Title: Homo sapiens TAF1C – TATA box-binding protein-associated factor RNA polymerase I subunit C

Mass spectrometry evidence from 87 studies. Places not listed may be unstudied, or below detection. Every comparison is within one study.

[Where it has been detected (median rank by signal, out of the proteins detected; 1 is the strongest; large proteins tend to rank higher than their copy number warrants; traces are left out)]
skull; rank 1500 of 5100 (1 study)
vertebra; rank 1700 of 5700 (1 study)
D283 Med cells; rank 2300 of 9600 (1 study)
AsPC-1 cells; rank 2500 of 6700 (1 study)
blastocyst; rank 2900 of 5800 (1 study)
trophectoderm-like cells; rank 3900 of 8600 (1 study)
SUM159PT cells; rank 3400 of 6400 (1 study)
germinal vesicle oocytes; rank 3400 of 6000 (1 study)
pelvis; rank 3300 of 5400 (1 study)
Jurkat cells; rank 4100 of 8400 (2 studies, 3400 to 4800)
THP-1 cells; rank 3500 of 6000 (1 study)
embryoid bodies; rank 4000 of 7200 (1 study)
giant cell tumor of bone cells; rank 4000 of 7000 (1 study)
HEK293T cells; rank 4300 of 8100 (7 studies, 2100 to 5900)
induced pluripotent stem cells; rank 4300 of 8000 (7 studies, 3900 to 5600)
bone marrow mesenchymal stem cells; rank 4100 of 7100 (1 study)
embryonic stem cells; rank 4100 of 6900 (3 studies, 2300 to 6300)
iPSC-derived midbrain progenitor cells; rank 4000 of 6700 (1 study)
Flp-In T-REx 293 cells; rank 4600 of 8300 (1 study)
MCF7 cells; rank 4400 of 7700 (2 studies, 3200 to 5700)
osteosarcoma cells; rank 4300 of 7100 (1 study)
RKO cells; rank 4100 of 6300 (2 studies, 3200 to 5000)
A375 cells; rank 4500 of 7600 (2 studies, 4200 to 4700)
SK-N-BE(2) cells; rank 4500 of 7600 (1 study)
osteoblasts; rank 4400 of 7100 (1 study)
HCT116 cells; rank 5100 of 9000 (3 studies, 4300 to 5200)
SH-SY5Y cells; rank 5100 of 8900 (4 studies, 4700 to 5700)
U2OS cells; rank 5100 of 8300 (2 studies, 4700 to 5500)
1321N1 cells; rank 5900 of 11000 (1 study)
KYSE-270 cells; rank 5200 of 8300 (1 study)
CD4+ T cells; rank 5100 of 7700 (1 study)
MIA PaCa-2 cells; rank 5500 of 8600 (1 study)
induced neurons; rank 5400 of 8100 (2 studies, 4000 to 6800)
293T cells; rank 5200 of 7600 (1 study)
HepG2 cells; rank 5500 of 8200 (5 studies, 1800 to 5900)
293T cells (Homo sapiens with Severe acute respiratory syndrome coronavirus 2); rank 5300 of 7600 (1 study)
JJN-3 cells; rank 5600 of 8400 (1 study)
SU.86.86 cells; rank 5500 of 7900 (1 study)
HEK293 cells; rank 5900 of 9000 (5 studies, 5300 to 6800)
BT-20 cells; rank 5600 of 8100 (1 study)
iPSC-derived cardiomyocytes; rank 6500 of 11000 (1 study)
SK-MEL-28 cells; rank 6600 of 11000 (1 study)
Huh7 cells; rank 6300 of 9800 (3 studies, 3800 to 6700)
A549 cells (Homo sapiens with Influenza A virus); rank 6100 of 8800 (2 studies, 5900 to 6200)
MAST109 cells; rank 6100 of 8700 (1 study)
A549 cells; rank 6400 of 9400 (2 studies, 6300 to 6500)
MDA-MB-468 cells; rank 7300 of 11000 (1 study)
Merkel cell carcinoma xenograft tumor (Homo sapiens with Mus musculus); rank 7400 of 11000 (1 study)

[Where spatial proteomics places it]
nucleus; U2OS cells, NCI-H1568 cells, NCI-H1975 cells, NCI-H2009 cells, NCI-H727 cells, HEK293 cells
high-density nucleosol, including ribosome; HCC827 cells, MCF7 cells, NCI-H322 cells, U251 cells

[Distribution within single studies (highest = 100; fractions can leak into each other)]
BT-20 cells 100, SUM149PT cells 80, T47D cells 67, CAL-51 cells 65, down to MDA-MB-157 cells 48
AsPC-1 cells 100, MIA PaCa-2 cells 15, Panc 10.05 cells 7, SW1990 cells 6, down to PANC-1 cells 1

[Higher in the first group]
auxin-induced UPF1 depletion (18 h) vs DMSO, in human HCT116 cells with auxin-inducible degron-tagged UPF1: 1.6× (n=5)
auxin-induced UPF1 depletion (24 h) vs DMSO, in human HCT116 cells with auxin-inducible degron-tagged UPF1: 1.6× (n=4)
iPSC 201B7 vs parental dermal fibroblasts, in human induced pluripotent stem cells 201B7 vs human dermal fibroblasts HDF1388 in culture: quantified only in iPSC (n=3)
day 7 of differentiation vs day 0 iPSCs, in human Ff-I01 iPSCs differentiated into hepatocyte-like cells in 2D culture: 1.6× (n=3)
chronic BRAF-inhibitor resistant vs parental, both DMSO-treated, in human K029A melanoma cells: 1.8× (n=3)
large cell neuroendocrine carcinoma vs adenocarcinoma, in early-stage non-small cell lung cancer tumours: 1.3× (n=10)

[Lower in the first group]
cortical organoids (IDMA medium) vs undifferentiated iPSCs, in 10-week cortical organoids differentiated from human induced pluripotent stem cells vs human induced pluripotent stem cells (UCLiOO017-A-1 line): quantified only in iPSC (n=3)
CB039 (24 h) vs DMSO, in human HCT-116 colon cancer cells: 1.5× (n=4)
CB093 (24 h) vs DMSO, in human HCT-116 colon cancer cells: 1.5× (n=4)
chronic heat stress 39 °C for 4 days vs 37 °C, wild type, in human HEK293T cells: 1.5× (n=3)
chronic heat stress 39 °C for 1 day vs 37 °C, Hsp90α knockout, in human HEK293T cells: 1.5× (n=3)
chronic heat stress 39 °C for 1 day vs 37 °C, Hsp90β knockout, in human HEK293T cells: 1.8× (n=3)
chronic heat stress 39 °C for 4 days vs 37 °C, Hsp90β knockout, in human HEK293T cells: 1.6× (n=3)
replicative senescent vs proliferative, in NP-40-insoluble fraction of human IMR90 lung fibroblasts: 2× (n=4)
replicative senescent vs proliferative, both ATP-supplemented, in NP-40-insoluble fraction of human IMR90 lung fibroblasts: 1.9× (n=4)
DMAG-17 (3 days) vs untreated, in proliferative early-passage human IMR90 lung fibroblasts: 1.9× (n=3)
serum starvation (0.01% FBS, 1 day) vs complete medium, in proliferative early-passage human IMR90 lung fibroblasts: 1.7× (n=3)
day 2 vs day 0 of neuronal differentiation, in H9 human embryonic stem cells differentiating into induced neurons by NGN2 induction: 1.5× (n=2)
day 4 vs day 0 of neuronal differentiation, in H9 human embryonic stem cells differentiating into induced neurons by NGN2 induction: 1.6× (n=2)
day 6 vs day 0 of neuronal differentiation, in H9 human embryonic stem cells differentiating into induced neurons by NGN2 induction: 1.8× (n=2)
day 8 vs day 0 of neuronal differentiation, in H9 human embryonic stem cells differentiating into induced neurons by NGN2 induction: 2.4× (n=2); this study has 2 more such comparisons
day 7 of neuronal induction vs undifferentiated iPSCs, in human iPSC-derived cells carrying doxycycline-inducible NGN2, cultured feeder-free: 2.9× (n=3)
day 14 of neuronal induction vs undifferentiated iPSCs, in human iPSC-derived cells carrying doxycycline-inducible NGN2, cultured feeder-free: 2× (n=3)
day 17 of differentiation vs day 0, in human induced pluripotent stem cells differentiated into keratinocytes in culture: 2.7× (n=5)
day 7 of neuronal differentiation vs undifferentiated iPSCs, in human KOLF2.1J iPSCs differentiated into neurons in culture: 1.6× (n=5)
day 10 of neuronal differentiation vs undifferentiated iPSCs, in human KOLF2.1J iPSCs differentiated into neurons in culture: 2.6× (n=5)
day 14 of neuronal differentiation vs undifferentiated iPSCs, in human KOLF2.1J iPSCs differentiated into neurons in culture: 2.8× (n=5)
day 5 vs day 0 of doxycycline-induced NGN3 differentiation, in human NGN3-inducible iPSC-derived neurons (NGN3m line) differentiated in culture: quantified only in Day 0 (n=3)
day 11 of differentiation vs day 0 iPSCs, in human Ff-I01 iPSCs differentiated into hepatocyte-like cells in 2D culture: 1.4× (n=3)
day 13 of differentiation vs day 0 iPSCs, in human Ff-I01 iPSCs differentiated into hepatocyte-like cells in 2D culture: 2.7× (n=3)
day 17 of differentiation vs day 0 iPSCs, in human Ff-I01 iPSCs differentiated into hepatocyte-like cells in 2D culture: 6.4× (n=2)
day 21 of differentiation vs day 0 iPSCs, in human Ff-I01 iPSCs differentiated into hepatocyte-like cells in 2D culture: 5.7× (n=3)
tamoxifen-resistant (TAMR) vs parental, both serum-starved and unstimulated, in human MCF7 breast cancer cells: 2× (n=3)
palbociclib (7 days) vs DMSO, in serum-containing medium, in human MDA-MB-231 breast cancer cells: 1.6× (n=2)
palbociclib (7 days) vs DMSO, serum-free medium for the last 24 h, in human MDA-MB-231 breast cancer cells: 1.6× (n=3)
5 uM brequinar (7 days) vs DMSO, in human PaTu-8902 pancreatic cancer cells: 1.4× (n=3)
500 nM decitabine vs untreated, in human SKOV3-IP1 ovarian cancer cells: quantified only in control (n=3)
hypoxia vs normoxia, both at pH 6.4, in human SW1222 colorectal cancer cells: 2.1× (n=3)
H2O2 (60 min) vs untreated, in chromatin fraction of human U2OS cells: 1.5× (n=4)
TBXT-inhibiting DARPin D4 vs control DARPin E3_5, both with non-targeting sgRNA, in human UM-Chor1 chordoma cells expressing Cas9: 1.6× (n=3)
TBXT-inhibiting DARPin D4 vs control DARPin E3_5, both with IGFBP3 knockout, in human UM-Chor1 chordoma cells expressing Cas9: quantified only in IGFBP3 KO (n=3)

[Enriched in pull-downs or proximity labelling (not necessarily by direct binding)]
AMANZI G RNA pull-down vs sense control RNA pull-down, in RNA pull-downs from nuclear extract of human cultured cells: 2.3× (n=3)
AMP-Rlig1 pull-down vs bead control, unstressed cells, in pull-downs with recombinant AMP-Rlig1 from lysates of human HEK293 Rlig1-knockout cells vs pull-downs with beads alone from lysates of human HEK293 Rlig1-knockout cells: quantified only in AMP-Rlig1 (n=3)
K57A-Rlig1 pull-down vs bead control, unstressed cells, in pull-downs with recombinant K57A-Rlig1 from lysates of human HEK293 Rlig1-knockout cells vs pull-downs with beads alone from lysates of human HEK293 Rlig1-knockout cells: quantified only in K57A-Rlig1 (n=3)
BirA*-PHF21A pull-down vs BirA*-NLS, in streptavidin pull-downs from human HEK293T cells transiently expressing BirA* fusion proteins: 2.8× (n=3)
GPER1-APEX2 with estradiol vs APEX2-NES control, in streptavidin pull-downs of biotinylated proteins from human HEK293T cells transiently expressing APEX2 fusion proteins: 2.6× (n=3)